# Spcs3, Signal peptidase complex subunit 3 in Rattus norvegicus

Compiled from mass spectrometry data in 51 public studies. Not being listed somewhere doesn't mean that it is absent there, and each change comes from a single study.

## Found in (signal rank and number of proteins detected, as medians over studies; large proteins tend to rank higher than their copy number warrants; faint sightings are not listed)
- submandibular gland	rank 230 of 4700 (1 study)
- prostate	rank 280 of 3900 (1 study)
- glomerulus	rank 490 of 6200 (1 study)
- kidney tubules	rank 720 of 5900 (1 study)
- NR8383 cells	rank 820 of 6000 (1 study)
- blood	rank 440 of 1400 (1 study)
- bone marrow mesenchymal stromal cells	rank 1000 of 7300 (1 study)
- R28 cells	rank 1100 of 4200 (1 study)
- Sertoli cells	rank 1200 of 4400 (1 study)
- INS-1E cells	rank 1900 of 10000 (1 study)
- lung	rank 1500 of 5100 (1 study)
- primary hepatocytes	rank 980 of 2200 (1 study)
- atrial cardiomyocytes	rank 1400 of 4400 (1 study)
- PC12 cells	rank 1300 of 3600 (1 study)
- heart primordium	rank 1900 of 7200 (1 study)
- primitive heart tube	rank 1900 of 7100 (1 study)
- spermatids	rank 1500 of 4200 (1 study)
- cultured neuronal cells	rank 1800 of 6300 (1 study)
- kidney	rank 1900 of 6200 (2 studies, 1500 to 2300)
- liver	rank 1500 of 3900 (6 studies, 840 to 2100)
- oligodendrocyte precursor cells	rank 1500 of 3400 (1 study)
- cardiomyocytes	rank 2000 of 5500 (1 study)
- spinal cord	rank 1900 of 4900 (3 studies, 1800 to 3100)
- INS-1 832/13 cells	rank 1600 of 3200 (1 study)
- spermatocytes	rank 1900 of 4300 (1 study)
- skeletal muscle	rank 1700 of 3400 (1 study)
- RCS cells	rank 1700 of 3400 (1 study)
- INS-1 cells	rank 2100 of 5000 (1 study)
- trigeminal ganglion	rank 2200 of 4800 (1 study)
- cortical neurons	rank 2300 of 4700 (1 study)
- heart	rank 2700 of 5500 (4 studies, 2400 to 3200)
- medial amygdala	rank 2400 of 4500 (1 study)
- cerebral cortex	rank 2400 of 3900 (1 study)
- medial prefrontal cortex	rank 2700 of 4500 (1 study)
- brain	rank 3200 of 6100 (2 studies, 2500 to 3800)
- lateral septum	rank 2600 of 3800 (1 study)
- left atrium	rank 3300 of 5600 (1 study)
- frontal cortex	rank 3600 of 6700 (1 study)
- hippocampus	rank 3300 of 5600 (5 studies, 2800 to 4100)
- right ventricle	rank 3400 of 5300 (1 study)
- right atrium	rank 3600 of 5700 (1 study)
- left ventricle	rank 3700 of 5400 (1 study)
- neurointermediate lobe of pituitary	rank 4300 of 7300 (2 studies, 3800 to 4800)

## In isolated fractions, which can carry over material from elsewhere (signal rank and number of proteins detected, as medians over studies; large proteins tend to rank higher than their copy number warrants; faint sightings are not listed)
- INS-1E cells, membranes	rank 880 of 9300 (1 study)
- liver, microsomes	rank 1000 of 5400 (1 study)
- L6 myoblasts, membranes	rank 1400 of 6200 (1 study)
- INS-1E cells, nucleus	rank 2700 of 9300 (1 study)

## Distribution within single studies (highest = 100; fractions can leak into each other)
- testis 100, lung 83, skeletal muscle 63, kidney 48
- angiotumoroids 100, microvascular fragment spheroids 99, tumor cell spheroids 46
- fractions of INS-1E cells: membranes 100, whole 37, nucleus 23

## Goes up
- angiotumoroid (tumor cells plus microvascular fragments) vs tumor cell spheroid — angiotumoroids of primary rat breast tumor cells co-cultured with adipose-derived microvascular fragments in low-attachment culture vs spheroids of primary rat breast tumor cells grown in low-attachment culture — 2.1-fold (n=4)

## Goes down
- 3 days of differentiation vs undifferentiated myoblasts — membrane-enriched fraction of rat L6 myoblast cell line differentiated into myotubes — 1.5-fold (n=3)
- 7-day myotubes vs undifferentiated myoblasts — membrane-enriched fraction of rat L6 myoblast cell line differentiated into myotubes — 1.9-fold (n=3)

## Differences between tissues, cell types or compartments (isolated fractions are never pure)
- membrane fraction vs total lysate — Rattus norvegicus INS-1E cells — 2.1-fold higher (n=3)
- nucleus vs total lysate — Rattus norvegicus INS-1E cells — 1.7-fold lower (n=3)
- lung vs kidney — Rattus norvegicus — 1.6-fold higher (n=4)
- testis vs kidney — Rattus norvegicus — 2.2-fold higher (n=4)